Sin3A, isoform G (Sin3A) in Drosophila melanogaster

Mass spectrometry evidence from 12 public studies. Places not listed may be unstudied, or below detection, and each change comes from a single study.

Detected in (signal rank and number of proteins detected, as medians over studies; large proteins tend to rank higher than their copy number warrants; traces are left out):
S2R+ cells: no. 620 of 4200 (1 study)
prepupa: no. 1400 of 6900 (1 study)
larva: no. 1400 of 5000 (1 study)
head: no. 2600 of 5300 (3 studies, 1900 to 3100)

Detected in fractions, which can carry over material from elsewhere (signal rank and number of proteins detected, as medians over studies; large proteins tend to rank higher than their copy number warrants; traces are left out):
embryo, nuclear matrix: no. 260 of 1300 (1 study)
Kc167 cells, nucleus: no. 530 of 3600 (1 study)
embryo, nucleus: no. 720 of 3600 (1 study)
S2 cells, lipid droplets: no. 830 of 4100 (1 study)

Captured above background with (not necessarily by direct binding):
detour:GFP pull-down vs GFP alone — anti-GFP pull-downs from Drosophila S2 cells vs anti-GFP pull-downs from Drosophila S2 cells expressing GFP — 8.5× (n=3)
hangover-FLAG anti-FLAG IP vs untagged control anti-FLAG IP — nuclear extracts of Drosophila S2 cells — 8.7× (n=3)
hangover-GFP anti-GFP IP vs untagged control anti-GFP IP — nuclear extracts of Drosophila S2 cells — 40× (n=3)
Cmb:GFP with GFP nanobody-TurboID vs flies without Cmb:GFP — streptavidin pull-downs from testes lysates of Drosophila expressing GFP nanobody-TurboID — 2.7× (n=3)